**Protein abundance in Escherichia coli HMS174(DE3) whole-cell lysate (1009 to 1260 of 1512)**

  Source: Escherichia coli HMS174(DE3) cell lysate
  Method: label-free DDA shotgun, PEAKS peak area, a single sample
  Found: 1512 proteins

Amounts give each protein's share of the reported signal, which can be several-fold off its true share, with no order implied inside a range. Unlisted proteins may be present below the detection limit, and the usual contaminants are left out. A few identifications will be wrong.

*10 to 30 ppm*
  CDY54564.1 16S rRNA m[6][2]A1518 m[6][2]A1519 dimethyltransferase
  CDY54788.1 poly(A) polymerase I
  CDY54949.1 glyoxalase II
  CDY55060.1 homocysteine methyltransferase
  CDY55079.1 CP4-6 prophage
  CDY55185.1 predicted oxidoreductase
  CDY55202.1 phosphodiesterase c-di-GMP-specific
  CDY55276.1 MhpR transcriptional activator
  CDY55363.1 anti-adaptor protein for sigma[S] stabilization
  CDY55396.1 manno(fructo)kinase
  CDY55406.1 PhoB transcriptional dual regulator
  CDY55430.1 SecF subunit of SecD-SecF-YajC-YidC Secretion Complex and Sec Protein Secretion Complex
  CDY55516.1 7-cyano-7-deazaguanine synthase
  CDY55608.1 inosine-guanosine kinase
  CDY55655.1 chaperone and weak protein oxidoreductase
  CDY55660.1 predicted oxidoreductase with NAD(P)-binding Rossmann-fold domain
  CDY55716.1 S-ureidoglycine aminohydrolase
  CDY56016.1 rare lipoprotein RlpA
  CDY56286.1 galactose-1-phosphate uridylyltransferase
  CDY56291.1 ModE transcriptional dual regulator
  CDY56351.1 molybdopterin synthase large subunit
  CDY56378.1 ATP-dependent RNA helicase
  CDY56407.1 stationary phase nucleoid protein that sequesters iron and protects DNA from damage subunit of Dps complex
  CDY56429.1 sugar phosphatase
  CDY56465.1 ribosomal protein S12 D88 methylthiotransferase
  CDY56477.1 DeoR DNA-binding transcriptional repressor
  CDY56569.1 pyruvate oxidase / acetoin synthesis
  CDY56652.1 protein involved in beta-methylthiolation of ribosomal protein S12
  CDY56662.1 (d)CMP kinase
  CDY56679.1 conserved protein
  CDY56784.1 putative ATP-dependent protease
  CDY56905.1 chaperone with DnaK
  CDY56982.1 zinc-binding phosphatase
  CDY57161.1 dTMP kinase
  CDY57206.1 N-acetyl-D-glucosamine kinase
  CDY57246.1 thiamin pyrophosphate hydrolase [multifunctional]
  CDY57294.1 inhibitor of g-type lysozyme
  CDY57331.1 L D-carboxypeptidase A
  CDY57342.1 periplasmic trehalase
  CDY57344.1 dihydroxyacetone kinase subunit L
  CDY57363.1 4-diphosphocytidyl-2-C-methylerythritol kinase
  CDY57447.1 murein tripeptide ABC transporter / peptide ABC transporter-putative membrane subunit subunit of oligopeptide ABC transporter
  CDY57517.1 cobalamin adenosyltransferase / cobinamide adenosyltransferase
  CDY57518.1 predicted oxidoreductase
  CDY57554.1 DNA-binding transcriptional regulator
  CDY57924.1 L-amino acid N-acyltransferase
  CDY57967.1 conserved protein
  CDY58039.1 putative sulfatase
  CDY58149.1 predicted DNA-binding transcriptional regulator
  CDY58175.1 Qin prophage
  CDY58190.1 Qin prophage
  CDY58221.1 DicA DNA-binding transcriptional repressor
  CDY58303.1 bifunctional beta-cystathionase PLP-dependent and regulator of maltose regulon
  CDY58308.1
  CDY58369.1 predicted oxidoreductase
  CDY58457.1 SufC component of SufBCD Fe-S cluster scaffold complex subunit of SufBCD Fe-S cluster scaffold complex
  CDY58509.1 PEP synthetase regulatory protein
  CDY58525.1 thioredoxin/glutathione peroxidase
  CDY58592.1 ChbB subunit of EIIChb
  CDY58635.1 conserved protein
  CDY58721.1 conserved protein
  CDY58935.1 predicted methyltransferase
  CDY58962.1 chemotaxis regulator transmitting signal to flagellar motor component
  CDY59079.1 flagellar cap protein FliD
  CDY59092.1 predicted protein
  CDY59289.1 N-(5'-phospho-L-ribosyl-formimino)-5-amino-1-(5'-phosphoribosyl)-4-imidazolecarboxamide isomerase
  CDY59624.1 fructose PTS permease-FruA subunit subunit of fructose PTS transporter
  CDY59873.1 predicted acyltransferase with acyl-CoA N-acyltransferase domain
  CDY59876.1
  CDY59922.1 glutamate-pyruvate aminotransferase
  CDY59945.1 predicted Nudix hydrolase
  CDY60087.1 D-serine ammonia-lyase
  CDY60223.1 N-acetylmuramic acid 6-phosphate etherase
  CDY60300.1 transaldolase A
  CDY60319.1 conserved protein
  CDY60332.1 BamC subunit of Outer Membrane Protein Assembly Complex
  CDY60382.1 predicted peptidase
  CDY60421.1 exonuclease VII large subunit
  CDY60452.1 alpha-macroglobulin
  CDY60462.1 protein with possible role in iron-sulfur cluster biogenesis
  CDY60482.1 IscR DNA-binding transcriptional dual regulator
  CDY60581.1 anti-sigma factor
  CDY60940.1 broad specificity 5'(3')-nucleotidase and polyphosphatase
  CDY60948.1 4-diphosphocytidyl-2C-methyl-D-erythritol synthetase subunit of 4-diphosphocytidyl-2C-methyl-D-erythritol synthase
  CDY60992.1 6-carboxy-5 6 7 8-tetrahydropterin synthase
  CDY61058.1 predicted flavoprotein
  CDY61096.1 L-fucose mutarotase
  CDY61099.1 23S rRNA 2'-O-ribose C2498 methyltransferase
  CDY61120.1 CSD sulfur transfer protein
  CDY61175.1 diaminopimelate decarboxylase
  CDY61334.1 predicted protein
  CDY61376.1 erythrose 4-phosphate dehydrogenase
  CDY61487.1 conserved protein
  CDY61551.1 cystathionine-beta-lyase / L-cysteine desulfhydrase
  CDY61567.1 cell division protein required during stress conditions
  CDY61598.1 topoisomerase IV subunit B
  CDY61695.1 glutamine synthetase deadenylylating enzyme [multifunctional]
  CDY61741.1 stationary phase mismatch/uracil DNA glycosylase
  CDY61832.1 conserved protein
  CDY61841.1 predicted S-transferase
  CDY61973.1 16S rRNA 2'-O-ribose C1402 methyltransferase
  CDY61974.1 outer membrane lipoprotein-activator of PBP1A activity
  CDY61979.1 DnaA initiator-associating factor for replication initiation
  CDY62261.1 ribonuclease G (RNAse G)
  CDY62390.1 glutamate racemase
  CDY62434.1 fused predicted PTS enzymes: HPr component / enzyme I component / enzyme IIA component
  CDY62517.1 protein involved in base analog detoxification
  CDY62722.1 DNA-dependent ATPase I and helicase II subunit of UvrABC Nucleotide Excision Repair Complex
  CDY62745.1 predicted protoheme IX synthesis protein
  CDY62794.1 guanosine-5'-triphosphate 3'-diphosphate pyrophosphatase
  CDY62864.1 PhoU phosphate transport system protein
  CDY62914.1 chromosomal replication initiator protein DnaA
  CDY63151.1 glutathione transferase-like protein possibly involved in selenium metabolism
  CDY63292.1 C4 dicarboxylate / orotate:H[+] symporter
  CDY63422.1 cell division protein FtsE subunit of FtsE/FtsX ABC transporter
  CDY63566.1 phosphoglycolate phosphatase
  CDY63631.1 fused predicted transporter subunits of ABC superfamily: ATP-binding components
  CDY63667.1 bacterioferritin
  CDY63804.1 isocitrate dehydrogenase kinase / isocitrate dehydrogenase phosphatase
  CDY63828.1 aspartate kinase III
  CDY63866.1 chorismate lyase
  CDY63871.1 glycerol-3-phosphate acyltransferase
  CDY63874.1 LexA transcriptional repressor
  CDY64165.1 esterase
  CDY64252.1 TreB subunit of trehalose PTS permease
  CDY64282.1 predicted acetyltransferase
  CDY64529.1 lipoyl-protein ligase A
  CDY64547.1 soluble lytic murein transglycosylase
  CDY64548.1 TrpR transcriptional repressor

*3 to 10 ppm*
  CDY54634.1 IlvH subunit of acetohydroxybutanoate synthase / acetolactate synthase
  CDY54656.1 N-acetylglucosaminyl transferase
  CDY54740.1 glucose dehydrogenase
  CDY54783.1 6-hydroxymethyl-7 8-dihydropterin pyrophosphokinase
  CDY54859.1 1-deoxy-D-xylulose 5-phosphate reductoisomerase
  CDY54883.1 lipid A disaccharide synthase
  CDY54933.1 D D-heptose 1 7-bisphosphate phosphatase
  CDY54940.1 2 5-diketo-D-gluconate reductase [multifunctional]
  CDY55267.1 galactoside O-acetyltransferase
  CDY55424.1 maltodextrin glucosidase
  CDY55453.1 thiamin monophosphate kinase
  CDY55561.1 maltose acetyltransferase
  CDY55588.1 DNA polymerase III tau subunit subunit of DNA polymerase III preinitiation complex DNA polymerase III tau subunit dimer and DNA polymerase III holoenzyme
  CDY55593.1 DNA polymerase III gamma subunit
  CDY55626.1 Cys-tRNA[Pro] and Cys-tRNA[Cys] deacylase
  CDY55647.1 predicted protease membrane anchored
  CDY55969.1 RNase I cleaves phosphodiester bond between any two nucleotides
  CDY56034.1 nicotinate-mononucleotide adenylyltransferase
  CDY56069.1 conserved protein involved in translation
  CDY56076.1 2-octaprenyl-3-methyl-6-methoxy-1 4-benzoquinone hydroxylase
  CDY56172.1 putative carboxylase
  CDY56233.1 cytochrome bd-I terminal oxidase subunit II
  CDY56402.1 23S rRNA m[6]A1618 methyltransferase
  CDY56519.1 putrescine ABC transporter-periplasmic binding protein
  CDY56619.1 recombination factor
  CDY56894.1 TorR transcriptional dual regulator
  CDY56948.1 PutP proline SSS transporter
  CDY56954.1 conserved protein subunit of EfeU/EfeO/EfeB ferrous iron transporter
  CDY56985.1 protein involved in maturation of YcdX
  CDY57023.1 regulator of RNase III activity
  CDY57067.1 predicted lipoprotein
  CDY57082.1 predicted oxidoreductase NAD(P)-binding Rossmann-fold domain
  CDY57085.1 anti-sigma factor for FliA (sigma 28)
  CDY57137.1 fatty acid/phospholipid synthesis protein
  CDY57156.1 pabC subunit of aminodeoxychorismate lyase and para-aminobenzoate synthase multi-enzyme complex
  CDY57176.1 outer membrane lipoprotein-activator of PBP1B activity
  CDY57204.1 LolD subunit of LolCDE ABC lipoprotein transporter
  CDY57239.1 lysogenization regulator
  CDY57295.1 conserved protein
  CDY57421.1 conserved protein
  CDY57470.1 acyl-CoA thioesterase
  CDY57590.1 DNA-binding transcriptional repressor
  CDY58329.1 endonuclease III
  CDY58347.1 anhydro-N-acetylmuramic acid kinase
  CDY58517.1 conserved protein
  CDY58643.1 molybdopterin synthase sulfurtransferase
  CDY58672.1 nicotinamidase / pyrazinamidase
  CDY58710.1 protein kinase
  CDY58734.1 conserved protein
  CDY58802.1 23S rRNA m[1]G745 methyltransferase
  CDY58849.1 predicted protein
  CDY58890.1 predicted DNA-binding transcriptional regulator
  CDY58910.1 branch migration of Holliday structures
  CDY58947.1 copper homeostasis protein
  CDY58948.1 predicted metal-binding enzyme
  CDY58979.1 Tar subunit of MCP-II
  CDY59009.1 trehalose-6-phosphate synthase
  CDY59059.1 predicted transporter subunit: ATP-binding component of ABC superfamily
  CDY59394.1 predicted assembly protein AsmA
  CDY59493.1 phosphohydroxymethylpyrimidine kinase / hydroxymethylpyrimidine kinase
  CDY59537.1 two-component response regulator
  CDY59612.1 endonuclease IV
  CDY59902.1 NADH:ubiquinone oxidoreductase membrane subunit H subunit of NADH:ubiquinone oxidoreductase I
  CDY59962.1
  CDY60241.1 predicted acyltransferase with acyl-CoA N-acyltransferase domain
  CDY60587.1 L-aspartate oxidase
  CDY60658.1 tRNA m[1]G37 methyltransferase
  CDY60674.1 NAD kinase
  CDY61045.1 23S rRNA m[5]U1939 methyltransferase
  CDY61115.1 CSD sulfur transfer protein
  CDY61126.1 N-acetylmuramyl-L-alanine amidase
  CDY61129.1 RecB subunit of RecBCD
  CDY61313.1 conserved protein
  CDY61369.1 mechanosensitive channel MscS
  CDY61432.1 predicted enzyme
  CDY61465.1 biosynthetic ornithine decarboxylase
  CDY61599.1 esterase
  CDY61601.1 cAMP phosphodiesterase
  CDY61632.1 predicted dioxygenase
  CDY61739.1 DNA primase subunit of primosome
  CDY61746.1 ferric reductase NADPH-dependent
  CDY61747.1 YqjI DNA-binding transcriptional repressor
  CDY61854.1 predicted DNA-binding transcriptional regulator LYSR-type
  CDY61937.1 AgaR DNA-binding transcriptional repressor
  CDY62089.1 octaprenyl diphosphate synthase
  CDY62139.1 phosphotransferase system enzyme IIA regulation of potassium transport
  CDY62231.1 conserved protein with nucleoside triphosphate hydrolase domain
  CDY62242.1 ArgR transcriptional dual regulator
  CDY62287.1 methyltransferase for 50S ribosomal subunit protein L11
  CDY62331.1 conserved protein
  CDY62399.1 FabR DNA-binding transcriptional repressor
  CDY62576.1 predicted DNA-binding transcriptional regulator
  CDY62613.1 coproporphyrinogen III dehydrogenase
  CDY62628.1 serine/threonine protein kinase
  CDY62646.1 protoporphyrinogen oxidase
  CDY62672.1 TatB subunit of TatABCE protein export complex
  CDY62718.1 nickel/cobalt/magnesium transporter
  CDY62778.1 UDP-N-acetylglucosamine-2-epimerase
  CDY62779.1 Enterobacterial Common Antigen (ECA) polysaccharide chain length modulation protein subunit of Enterobacterial Common Antigen Biosynthesis Protein Complex
  CDY62823.1 HdfR DNA-binding transcriptional dual regulator
  CDY62905.1 RNase P protein component
  CDY63019.1 tRNA (Gm18) 2'-O-methyltransferase
  CDY63155.1 selenocysteyl-tRNA-specific translation elongation factor subunit of SelB-L-selenocysteinyl-tRNA[sec]
  CDY63207.1 xylose isomerase
  CDY63326.1 acid-resistance protein possible chaperone subunit of HdeA dimer inactive form of acid-resistance protein
  CDY63406.1 sulfur transfer protein
  CDY63430.1 conserved protein
  CDY63514.1 pimeloyl-[acp] methyl ester esterase
  CDY63537.1 putative dehydrogenase
  CDY63625.1 conserved protein
  CDY63627.1 predicted phosphoribulokinase
  CDY63824.1 23S rRNA pseudouridine 2604 synthase
  CDY63889.1 alanine racemase 1 PLP-binding biosynthetic
  CDY63964.1 D-allose ABC transporter-periplasmic binding protein
  CDY64032.1 alpha-galactosidase
  CDY64119.1 NAD(P)HX epimerase / NAD(P)HX dehydratase
  CDY64143.1 NsrR transcriptional repressor
  CDY64187.1 PriB subunit of primosomal replication protein N and primosome
  CDY64195.1 predicted cell envelope opacity-associated protein
  CDY64361.1 KpLE2 phage-like element
  CDY64409.1 periplasmic chaperone required for type 1 fimbriae
  CDY64454.1 host modification
  CDY64549.1 ITPase/XTPase subunit of ITPase / XTPase